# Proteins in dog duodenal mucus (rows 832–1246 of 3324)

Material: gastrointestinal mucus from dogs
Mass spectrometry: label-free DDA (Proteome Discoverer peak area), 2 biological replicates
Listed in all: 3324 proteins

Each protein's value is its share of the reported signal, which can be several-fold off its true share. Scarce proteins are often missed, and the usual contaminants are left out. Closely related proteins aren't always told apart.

Diablo IAP-binding mitochondrial protein (DIABLO); 130 ppm
RAS related (RRAS); 130 ppm
Butyrophilin like 2 (BTNL2); 130 ppm
Aldose 1-epimerase (GALM); 130 ppm
N-acetylneuraminate synthase (NANS); 130 ppm
PDZ and LIM domain 1 (PDLIM1); 130 ppm
Cytokine induced apoptosis inhibitor 1 (CIAPIN1); 130 ppm
Proteasome 26S subunit, ATPase 2 (PSMC2); 130 ppm
G protein subunit alpha 14 (GNA14); 130 ppm
DnaJ heat shock protein family (Hsp40) member A1 (DNAJA1); 120 ppm
Uncharacterized protein (SLC25A10); 120 ppm
Enoyl-CoA hydratase domain containing 2 (ECHDC2); 120 ppm
Ribosomal protein S6 kinase (RPS6KA1); 120 ppm
COX6C domain-containing protein (F1PKU9); 120 ppm
UBX domain protein 4 (UBXN4); 120 ppm
Reactive intermediate imine deaminase A homolog (RIDA); 120 ppm
Uncharacterized protein (GK); 120 ppm
SEC13 homolog, nuclear pore and COPII coat complex component (SEC13); 120 ppm
Protein phosphatase 2 scaffold subunit Abeta (PPP2R1B); 120 ppm
Aldo-keto reductase family 7 like (gene/pseudogene) (AKR7L); 120 ppm
Delta-1-pyrroline-5-carboxylate synthase (ALDH18A1); 120 ppm
S-adenosylmethionine synthase (MAT2A); 120 ppm
Hydroxysteroid dehydrogenase like 2 (HSDL2); 120 ppm
Isocitrate dehydrogenase (IDH3B); 120 ppm
Neutral ceramidase (ASAH2); 120 ppm
DEAD-box helicase 1 (DDX1); 120 ppm
Electron transfer flavoprotein-ubiquinone oxidoreductase (ETFDH); 120 ppm
Peptidylprolyl isomerase (FKBP1A); 120 ppm
RNA binding motif protein 12 (RBM12); 120 ppm
Alpha-1,4 glucan phosphorylase (PYGM); 120 ppm
Aldehyde dehydrogenase 1 family member L1 (ALDH1L1); 120 ppm
Solute carrier family 27 member 4 (SLC27A4); 120 ppm
Protein tyrosine phosphatase receptor type C (PTPRC); 120 ppm
Asparaginyl-tRNA synthetase (NARS1); 120 ppm
Cell division cycle 37 (CDC37); 120 ppm
DNA topoisomerase I (TOP1); 120 ppm
Vesicle amine transport 1 (VAT1); 120 ppm
Talin 1 (TLN1); 120 ppm
Anion exchange protein (SLC4A4); 120 ppm
Acyl-CoA dehydrogenase short chain (ACADS); 120 ppm
Nudix hydrolase 3 (NUDT3); 120 ppm
Insulin degrading enzyme (IDE); 120 ppm
NADH-ubiquinone oxidoreductase chain 5 (ND5); 120 ppm
Osteoclast stimulating factor 1 (OSTF1); 120 ppm
Small nuclear ribonucleoprotein Sm D3 (SNRPD3); 120 ppm
Acyltransferase (MOGAT2); 120 ppm
Angiotensin-converting enzyme (ACE); 120 ppm
Nicalin (NCLN); 120 ppm
Heterogeneous nuclear ribonucleoprotein H3 (HNRNPH3); 120 ppm
Interleukin enhancer binding factor 2 (ILF2); 120 ppm
Apolipoprotein B (APOB); 120 ppm
Acetyltransferase component of pyruvate dehydrogenase complex (DLAT); 120 ppm
Sm domain-containing protein (A0A5F4DKR3); 120 ppm
Heterogeneous nuclear ribonucleoprotein M (HNRNPM); 120 ppm
40S ribosomal protein S12 (RPS12); 110 ppm
Desmoplakin (DSP); 110 ppm
Activator of HSP90 ATPase activity 1 (AHSA1); 110 ppm
Pleckstrin homology domain containing A7 (PLEKHA7); 110 ppm
Uncharacterized protein (LOC100686488); 110 ppm
Hydroxysteroid 17-beta dehydrogenase 4 (HSD17B4); 110 ppm
Saposin B-type domain-containing protein (CNPY2); 110 ppm
TATA-box binding protein associated factor 15 (TAF15); 110 ppm
Propionyl-CoA carboxylase subunit beta (PCCB); 110 ppm
Solute carrier family 25 member 18 (SLC25A18); 110 ppm
Uncharacterized protein (AKR1B1); 110 ppm
Proliferating cell nuclear antigen (PCNA); 110 ppm
Fructose-bisphosphatase 2 (FBP2); 110 ppm
G3BP stress granule assembly factor 1 (G3BP1); 110 ppm
Ig-like domain-containing protein (A0A5F4C493); 110 ppm
Non-specific serine/threonine protein kinase (PAK2); 110 ppm
Cullin associated and neddylation dissociated 1 (CAND1); 110 ppm
UDP-glucose glycoprotein glucosyltransferase 1 (UGGT1); 110 ppm
Atlastin GTPase 2 (ATL2); 110 ppm
Ig-like domain-containing protein (A0A5F4CRU2); 110 ppm
Eukaryotic translation initiation factor 3 subunit B (EIF3B); 110 ppm
Serine/threonine kinase receptor associated protein (STRAP); 110 ppm
Dihydropyrimidine dehydrogenase (DPYD); 110 ppm
DNA-(apurinic or apyrimidinic site) lyase (APEX1); 110 ppm
Abhydrolase domain containing 6 (ABHD6); 110 ppm
Dolichyl-diphosphooligosaccharide--protein glycosyltransferase subunit STT3A (STT3A); 110 ppm
NADH:ubiquinone oxidoreductase subunit B7 (NDUFB7); 110 ppm
Alpha-mannosidase (MAN2A1); 110 ppm
FUS RNA binding protein (FUS); 110 ppm
Phosphate cytidylyltransferase 1, choline, alpha (PCYT1A); 110 ppm
Peptidyl-prolyl cis-trans isomerase (PPIL1); 110 ppm
Peptidase S1 domain-containing protein (LOC478196); 110 ppm
Serpin family B member 9 (SERPINB9); 110 ppm
Annexin (ANXA1); 100 ppm
Nicotinate phosphoribosyltransferase (NAPRT); 100 ppm
3-hydroxy-3-methylglutaryl-CoA lyase (HMGCL); 100 ppm
Uncharacterized protein (PCBP2); 100 ppm
RB binding protein 4, chromatin remodeling factor (RBBP4); 100 ppm
AIRC domain-containing protein (PAICS); 100 ppm
Redoxin domain-containing protein (PRDX5); 100 ppm
Catenin delta 1 (CTNND1); 100 ppm
Hydroxysteroid 17-beta dehydrogenase 10 (HSD17B10); 100 ppm
Glycerophosphodiester phosphodiesterase domain containing 1 (GDPD1); 100 ppm
Uncharacterized protein (LOC100855730); 100 ppm
Heterogeneous nuclear ribonucleoprotein D like (HNRNPDL); 100 ppm
Apolipoprotein C-III (APOC3); 100 ppm
Thioredoxin like 1 (TXNL1); 100 ppm
Drebrin like (DBNL); 100 ppm
Small glutamine-rich tetratricopeptide repeat-containing protein alpha (SGTA); 100 ppm
Dihydroxyacetone phosphate acyltransferase (GNPAT); 100 ppm
PRA1 family protein (ARL6IP5); 100 ppm
RB binding protein 7, chromatin remodeling factor (RBBP7); 100 ppm
Uncharacterized protein (E2R7F3); 100 ppm
Dynein light chain roadblock-type 1 (DYNLRB1); 100 ppm
Acylaminoacyl-peptide hydrolase (APEH); 100 ppm
Stomatin like 2 (STOML2); 100 ppm
Proteasome 26S subunit, non-ATPase 12 (PSMD12); 100 ppm
Progesterone receptor membrane component 2 (PGRMC2); 100 ppm
Uncharacterized protein (LOC477556); 100 ppm
Core histone macro-H2A (MACROH2A1); 100 ppm
Eukaryotic translation initiation factor 3 subunit L (EIF3L); 100 ppm
Protein S100 (S100A11); 100 ppm
KOW domain-containing protein (RPL26); 99 ppm
Mannose-P-dolichol utilization defect 1 protein (MPDU1); 99 ppm
NADH:ubiquinone oxidoreductase subunit A13 (NDUFA13); 99 ppm
Calcium-transporting ATPase (ATP2A3); 98 ppm
Collagen type VI alpha 1 chain (COL6A1); 98 ppm
Guanine nucleotide-binding protein G(q) subunit alpha (GNAQ); 98 ppm
Uncharacterized protein (GGT1); 97 ppm
ATP binding cassette subfamily B member 1 (ABCB1); 97 ppm
NSF attachment protein alpha (NAPA); 97 ppm
1-acyl-sn-glycerol-3-phosphate acyltransferase (AGPAT2); 97 ppm
NADH dehydrogenase [ubiquinone] 1 alpha subcomplex subunit 12 (NDUFA12); 97 ppm
AU RNA binding methylglutaconyl-CoA hydratase (AUH); 97 ppm
Pyridoxal kinase (PDXK); 97 ppm
ATPase H+ transporting V1 subunit A (ATP6V1A); 97 ppm
Threonyl-tRNA synthetase (TARS1); 97 ppm
RAB6A, member RAS oncogene family (RAB6A); 97 ppm
Isocitrate dehydrogenase (IDH3G); 96 ppm
Fermitin family member 3 (FERMT3); 96 ppm
Calcium/calmodulin dependent protein kinase II delta (CAMK2D); 96 ppm
Septin 7 (SEPTIN7); 95 ppm
Stomatin (STOM); 95 ppm
Glutaredoxin 3 (GLRX3); 95 ppm
Uncharacterized protein (E2RN27); 95 ppm
Mitochondrial fission 1 protein (FIS1); 94 ppm
Calcium/calmodulin dependent protein kinase II gamma (CAMK2G); 94 ppm
Proteasome subunit alpha type (PSMA3); 94 ppm
40S ribosomal protein S27 (J9NTI9); 93 ppm
40S ribosomal protein S3a (RPS3A); 92 ppm
Reticulon (RTN3); 92 ppm
Ubiquitin conjugating enzyme E2 I (UBE2I); 92 ppm
Eukaryotic translation initiation factor 3 subunit C (EIF3C); 92 ppm
Translocase of outer mitochondrial membrane 40 (TOMM40); 92 ppm
Dynein light chain (DYNLL2); 92 ppm
N-acetylated alpha-linked acidic dipeptidase 2 (NAALAD2); 91 ppm
Hephaestin (HEPH); 91 ppm
Transglutaminase 2 (TGM2); 91 ppm
Carboxypeptidase (CTSA); 91 ppm
Family with sequence similarity 3 member C (FAM3C); 91 ppm
Dynamin 2 (DNM2); 91 ppm
Protein-L-isoaspartate (D-aspartate) O-methyltransferase (PCMT1); 91 ppm
ZnF_CDGSH domain-containing protein (F1PNJ5); 90 ppm
Microtubule associated monooxygenase, calponin and LIM domain containing 1 (MICAL1); 90 ppm
Family with sequence similarity 162 member A (FAM162A); 90 ppm
Glutathione-disulfide reductase (GSR); 90 ppm
Septin 2 (SEPTIN2); 90 ppm
Peptidylprolyl isomerase (FKBP4); 90 ppm
NADH dehydrogenase [ubiquinone] flavoprotein 1, mitochondrial (NDUFV1); 90 ppm
Anion exchange protein (SLC4A7); 89 ppm
Proteasome 26S subunit, non-ATPase 13 (PSMD13); 89 ppm
Ubiquitin carboxyl-terminal hydrolase (USP14); 89 ppm
Inositol-1-monophosphatase (IMPA1); 89 ppm
Aldehyde dehydrogenase 9 family member A1 (ALDH9A1); 89 ppm
Stromal cell derived factor 4 (SDF4); 89 ppm
Signal peptidase complex subunit 2 (SPCS2); 88 ppm
Uncharacterized protein (A0A5F4C7B0); 88 ppm
Acetoacetyl-CoA synthetase (TMEM132B); 88 ppm
Family with sequence similarity 71 member F1 (FAM71F1); 88 ppm
Translocase of outer mitochondrial membrane 70 (TOMM70); 88 ppm
Ribonuclease/angiogenin inhibitor 1 (RNH1); 87 ppm
Guanine nucleotide-binding protein G(i) subunit alpha-2 (GNAI2); 87 ppm
Uncharacterized protein (FUBP1); 87 ppm
Sidoreflexin (SFXN3); 87 ppm
Maltase-glucoamylase 2 (putative) (MGAM2); 86 ppm
Cytidine monophosphate N-acetylneuraminic acid synthetase (CMAS); 86 ppm
Prolyl endopeptidase (PREP); 86 ppm
Lysophosphatidylglycerol acyltransferase 1 (LPGAT1); 86 ppm
Charged multivesicular body protein 4B (CHMP4B); 86 ppm
Transmembrane p24 trafficking protein 5 (TMED5); 86 ppm
Glutaminase (GLS); 86 ppm
NADH:ubiquinone oxidoreductase subunit B4 (NDUFB4); 86 ppm
Peptidylprolyl isomerase (FKBP2); 85 ppm
GOLD domain-containing protein (TMED7); 85 ppm
Sec1 family domain containing 1 (SCFD1); 85 ppm
Signal peptidase complex subunit 3 (SPCS3); 85 ppm
Uncharacterized protein (RTRAF); 85 ppm
NADH:ubiquinone oxidoreductase core subunit S8 (NDUFS8); 85 ppm
Adenylosuccinate synthetase (ADSS2); 85 ppm
Kinesin-like protein (KIF5B); 85 ppm
Uncharacterized protein (RETNLB); 85 ppm
NADH:ubiquinone oxidoreductase subunit S6 (NDUFS6); 84 ppm
Guanylate kinase 1 (GUK1); 84 ppm
Uncharacterized protein (CPT1A); 84 ppm
Cingulin (CGN); 84 ppm
Eukaryotic translation initiation factor 2 subunit alpha (EIF2S1); 84 ppm
26S proteasome non-ATPase regulatory subunit 1 (PSMD1); 84 ppm
Calcineurin like EF-hand protein 1 (CHP1); 84 ppm
Ribosomal protein L5 (RPL5); 84 ppm
AAA domain-containing protein (PSMC6); 83 ppm
Eukaryotic translation initiation factor 4 gamma 1 (EIF4G1); 83 ppm
BCL2 antagonist/killer 1 (BAK1); 83 ppm
Interleukin enhancer binding factor 3 (ILF3); 83 ppm
Filamin C (FLNC); 83 ppm
Fibrinogen beta chain (FGB); 83 ppm
Oxidative stress responsive kinase 1 (OXSR1); 83 ppm
Acyl-CoA dehydrogenase family member 11 (ACAD11); 83 ppm
Nucleobindin 2 (NUCB2); 83 ppm
Ras homolog family member G (RHOG); 83 ppm
Vesicle associated membrane protein 3 (VAMP3); 83 ppm
Claudin (CLDN4); 82 ppm
Pyridoxal dependent decarboxylase domain containing 1 (PDXDC1); 82 ppm
Protein kinase domain-containing protein (CSNK2A1); 82 ppm
Adenosine kinase (ADK); 82 ppm
UV excision repair protein RAD23 (RAD23B); 82 ppm
Uncharacterized protein (A0A5F4D9A1); 81 ppm
Protein kinase C and casein kinase substrate in neurons 2 (PACSIN2); 81 ppm
NADH-cytochrome b5 reductase (CYB5R3); 81 ppm
Calpain 1 (CAPN1); 81 ppm
Ig-like domain-containing protein (A0A5F4C335); 81 ppm
Ig-like domain-containing protein (A0A5F4C2R6); 81 ppm
Ig-like domain-containing protein (A0A5F4D3E6); 81 ppm
Glutamine-dependent NAD(+) synthetase (NADSYN1); 81 ppm
Casein kinase II subunit beta (CSNK2B); 80 ppm
Cathepsin D (CTSD); 80 ppm
Eukaryotic translation initiation factor 3 subunit D (EIF3D); 80 ppm
Glucosamine-6-phosphate isomerase (GNPDA1); 80 ppm
Uncharacterized protein (PPA2); 80 ppm
Nucleobindin 1 (NUCB1); 79 ppm
AP-1 complex subunit mu-2 (AP1M2); 79 ppm
Splicing factor 3b subunit 6 (SF3B6); 78 ppm
Peptidase M20 domain containing 1 (PM20D1); 78 ppm
PDZ and LIM domain 5 (PDLIM5); 78 ppm
Alpha-1,4 glucan phosphorylase (PYGL); 78 ppm
Acidic leucine-rich nuclear phosphoprotein 32 family member A (ANP32A); 78 ppm
Calcium binding protein 39 (CAB39); 78 ppm
Solute carrier family 2 member 5 (SLC2A5); 78 ppm
Aconitase 1 (ACO1); 77 ppm
Fibronectin (FN1); 77 ppm
Proteasome 26S subunit, ATPase 1 (PSMC1); 77 ppm
Polypeptide N-acetylgalactosaminyltransferase (F1PX34); 77 ppm
Ribokinase (RBKS); 77 ppm
Mitotic spindle positioning (MISP); 77 ppm
Cell cycle and apoptosis regulator 2 (CCAR2); 76 ppm
Tropomodulin 2 (TMOD2); 76 ppm
Small nuclear ribonucleoprotein Sm D1 (SNRPD1); 76 ppm
ADP ribosylation factor interacting protein 1 (ARFIP1); 75 ppm
Trehalase (TREH); 75 ppm
Ubiquitin conjugating enzyme E2 L6 (UBE2L6); 74 ppm
Vesicle-fusing ATPase (NSF); 74 ppm
Dehydrogenase/reductase 11 (DHRS11); 74 ppm
Splicing factor 3b subunit 3 (SF3B3); 74 ppm
Uncharacterized protein (A0A5F4D4E1); 74 ppm
DExD-box helicase 21 (DDX21); 74 ppm
Cytochrome P450 family 2 subfamily J member 2 (CYP2J2); 73 ppm
Kininogen 1 (KNG1); 73 ppm
Eukaryotic translation initiation factor 3 subunit E (EIF3E); 73 ppm
Septin 9 (SEPTIN9); 73 ppm
Lysophospholipase like 1 (LYPLAL1); 73 ppm
Dolichyl-diphosphooligosaccharide--protein glycosyltransferase subunit DAD1 (A0A5F4D7M2); 73 ppm
Sulfotransferase (SULT1C4); 73 ppm
Small nuclear ribonucleoprotein-associated protein (SNRPB); 73 ppm
DEK proto-oncogene (DEK); 73 ppm
Sorting nexin 3 (SNX3); 73 ppm
Autophagy-related protein 3 (ATG3); 73 ppm
Capping actin protein, gelsolin like (CAPG); 72 ppm
Rho-GAP domain-containing protein (ARHGAP18); 72 ppm
Sep15_SelM domain-containing protein (SELENOF); 72 ppm
Migration and invasion enhancer 1 (MIEN1); 72 ppm
Protein kinase cAMP-dependent type II regulatory subunit beta (PRKAR2B); 72 ppm
Uncharacterized protein (A0A5F4CDJ7); 72 ppm
Bcl-2-like protein 2 (PABPN1); 72 ppm
G protein subunit alpha 13 (GNA13); 71 ppm
Acyl-CoA synthetase long chain family member 1 (ACSL1); 71 ppm
Mitochondrial calcium uptake 2 (MICU2); 71 ppm
Synaptophysin like 1 (SYPL1); 71 ppm
Trans-2,3-enoyl-CoA reductase (TECR); 71 ppm
Proteasome 26S subunit, non-ATPase 3 (PSMD3); 71 ppm
Glycylpeptide N-tetradecanoyltransferase (NMT1); 70 ppm
Acetyl-coenzyme A synthetase (ACSS1); 70 ppm
Myosin light chain 3 (MYL3); 70 ppm
Phosphatidylinositol transfer protein alpha (PITPNA); 70 ppm
Myosin light chain 1 (MYL1); 70 ppm
Obg-like ATPase 1 (OLA1); 70 ppm
Purine rich element binding protein A (PURA); 69 ppm
GTP-binding nuclear protein Ran (A0A5F4C6D8); 69 ppm
Palmitoyl-protein thioesterase 1 (PPT1); 69 ppm
Uncharacterized protein (CAPRIN1); 69 ppm
SGT1 homolog, MIS12 kinetochore complex assembly cochaperone (SUGT1); 69 ppm
Tripartite motif containing 29 (TRIM29); 69 ppm
Family with sequence similarity 3 member D (FAM3D); 69 ppm
Aminotran_1_2 domain-containing protein (J9P975); 69 ppm
Glycogenin 1 (GYG1); 68 ppm
Thimet oligopeptidase 1 (THOP1); 68 ppm
Protein phosphatase 1 regulatory subunit 7 (PPP1R7); 68 ppm
ADP ribosylation factor 6 (ARF6); 67 ppm
Vacuolar proton pump subunit B (ATP6V1B2); 67 ppm
AP-2 complex subunit mu (AP2M1); 67 ppm
Programmed cell death 6 (PDCD6); 67 ppm
Calcium uniporter protein (MCU); 67 ppm
Desmoglein-3 (DSG2); 66 ppm
Glutathione S-transferase (GSTM3); 66 ppm
OTU deubiquitinase, ubiquitin aldehyde binding 1 (OTUB1); 66 ppm
G protein subunit alpha o1 (GNAO1); 66 ppm
Mitochondrial pyruvate carrier (MPC2); 66 ppm
Regulator of chromosome condensation 1 (RCC1); 65 ppm
Enoyl-CoA hydratase 1 (ECH1); 65 ppm
F11 receptor (F11R); 65 ppm
Non-specific serine/threonine protein kinase (RPS6KA3); 65 ppm
Eukaryotic translation initiation factor 2 subunit gamma (EIF2S3); 65 ppm
Clathrin interactor 1 (CLINT1); 65 ppm
Uncharacterized protein (CYP2B6); 65 ppm
Ubiquitin like modifier activating enzyme 7 (UBA7); 65 ppm
Mitochondrial carrier 2 (MTCH2); 65 ppm
Uncharacterized protein (MATR3); 64 ppm
Fumarylacetoacetate hydrolase domain containing 1 (FAHD1); 64 ppm
Toll interacting protein (TOLLIP); 64 ppm
Solute carrier family 5 member 4 (SLC5A4); 64 ppm
Pre-mRNA processing factor 19 (PRPF19); 64 ppm
Septin 8 (SEPTIN8); 64 ppm
CD2 associated protein (CD2AP); 64 ppm
Hydroxypyruvate isomerase (putative) (HYI); 63 ppm
26S proteasome non-ATPase regulatory subunit 2 (PSMD2); 63 ppm
DExH-box helicase 9 (DHX9); 63 ppm
2-oxoisovalerate dehydrogenase subunit alpha (BCKDHA); 63 ppm
Vacuolar protein sorting-associated protein 29 (VPS29); 63 ppm
Plasminogen (PLG); 63 ppm
BcrAD_BadFG domain-containing protein (NAGK); 63 ppm
Carnitine O-acetyltransferase (CRAT); 63 ppm
Microtubule affinity regulating kinase 3 (MARK3); 63 ppm
Nipsnap homolog 2 (NIPSNAP2); 63 ppm
Acyl-CoA thioesterase 13 (ACOT13); 63 ppm
Dolichol-phosphate mannosyltransferase subunit 1 (DPM1); 62 ppm
Transmembrane protein 65 (TMEM65); 62 ppm
Programmed cell death 10 (PDCD10); 62 ppm
Syntaxin 12 (STX12); 62 ppm
Lectin, mannose binding 1 (LMAN1); 62 ppm
Calsequestrin (CASQ1); 62 ppm
Pre-mRNA processing factor 8 (PRPF8); 62 ppm
NADH:ubiquinone oxidoreductase subunit B11 (NDUFB11); 62 ppm
Protein kinase cAMP-dependent type I regulatory subunit alpha (PRKAR1A); 62 ppm
Uncharacterized protein (A0A5F4DHB4); 62 ppm
Single-pass membrane protein with aspartate rich tail 1 (SMDT1); 61 ppm
Acyl carrier protein (NDUFAB1); 61 ppm
Folate gamma-glutamyl hydrolase (GGH); 61 ppm
AP-2 complex subunit alpha (AP2A1); 61 ppm
Fatty acid synthase (FASN); 61 ppm
Ubiquinol-cytochrome c reductase complex III subunit VII (UQCRQ); 61 ppm
MICOS complex subunit (CHCHD3); 60 ppm
Ig-like domain-containing protein (A0A5F4DGD5); 60 ppm
Peptidylprolyl isomerase D (PPID); 60 ppm
Uncharacterized protein (LOC477699); 60 ppm
RNA binding motif protein 39 (RBM39); 60 ppm
Phosphoglucomutase 1 (PGM1); 60 ppm
CutA divalent cation tolerance homolog (CUTA); 60 ppm
UTP--glucose-1-phosphate uridylyltransferase (UGP2); 60 ppm
Dimethylaniline monooxygenase (FMO5); 60 ppm
Phosphomannomutase (PMM2); 60 ppm
Fumarylacetoacetase (FAH); 59 ppm
Calcyclin binding protein (CACYBP); 59 ppm
Proteasome 26S subunit, non-ATPase 7 (PSMD7); 59 ppm
Dehydrogenase/reductase 7 (DHRS7); 59 ppm
Nidogen 1 (NID1); 59 ppm
Lactamase beta 2 (LACTB2); 59 ppm
Serine hydroxymethyltransferase (SHMT2); 59 ppm
Ig-like domain-containing protein (A0A5F4DCY9); 59 ppm
Ubiquitin carboxyl-terminal hydrolase (UCHL3); 59 ppm
Arrestin beta 1 (ARRB1); 59 ppm
Carboxypeptidase (SCPEP1); 59 ppm
RuvB-like helicase (RUVBL1); 58 ppm
Proteasome 26S subunit, ATPase 5 (PSMC5); 58 ppm
Eukaryotic translation initiation factor 2 subunit beta (EIF2S2); 58 ppm
Prickle planar cell polarity protein 2 (PRICKLE2); 58 ppm
Septin 6 (SEPTIN6); 58 ppm
WD repeat domain 61 (WDR61); 58 ppm
Nuclear mitotic apparatus protein 1 (NUMA1); 58 ppm
CD47 molecule (CD47); 57 ppm
SEC24 homolog A, COPII coat complex component (SEC24A); 57 ppm
Septin 11 (SEPTIN11); 57 ppm
Transmembrane 9 superfamily member (TM9SF2); 57 ppm
Propionyl-CoA carboxylase subunit alpha (PCCA); 57 ppm
High mobility group box 2 (HMGB2); 57 ppm
DEAH-box helicase 15 (DHX15); 57 ppm
Platelet-activating factor acetylhydrolase IB subunit alpha (PAFAH1B1); 57 ppm
Solute carrier family 39 member 4 (SLC39A4); 57 ppm
Legumain (LGMN); 57 ppm
Fetuin B (FETUB); 57 ppm
Tissue specific transplantation antigen P35B (TSTA3); 57 ppm
Cathepsin S (CTSS); 57 ppm
Transmembrane protein 120A (TMEM120A); 57 ppm
Serine/threonine-protein phosphatase 2A 56 kDa regulatory subunit (PPP2R5D); 57 ppm
Glucosamine 6-phosphate N-acetyltransferase (GNPNAT1); 57 ppm
Alpha-mannosidase (MAN2B1); 57 ppm
Kinesin light chain (KLC4); 57 ppm
Splicing factor 3b subunit 1 (SF3B1); 57 ppm
Phosphatidylinositol transfer protein beta (PITPNB); 56 ppm
NDRG family member 2 (NDRG2); 56 ppm
Mitochondrial ribosomal protein S21 (MRPS21); 56 ppm
Uncharacterized protein (ATP6V1E1); 56 ppm
KH RNA binding domain containing, signal transduction associated 1 (KHDRBS1); 56 ppm
Interferon stimulated exonuclease gene 20 (ISG20); 56 ppm
Uncharacterized protein (TOMM22); 55 ppm
Calpain small subunit 1 (CAPNS1); 55 ppm
Solute carrier family 25 member 1 (SLC25A1); 55 ppm
ATP binding cassette subfamily D member 3 (ABCD3); 55 ppm
Transferrin receptor protein 1 (TFRC); 55 ppm
Phosphate cytidylyltransferase 2, ethanolamine (PCYT2); 55 ppm
DENN domain containing 2D (DENND2D); 55 ppm
Acidic nuclear phosphoprotein 32 family member E (ANP32E); 55 ppm
Carboxylic ester hydrolase (CES2); 55 ppm
TIA1 cytotoxic granule associated RNA binding protein (TIA1); 55 ppm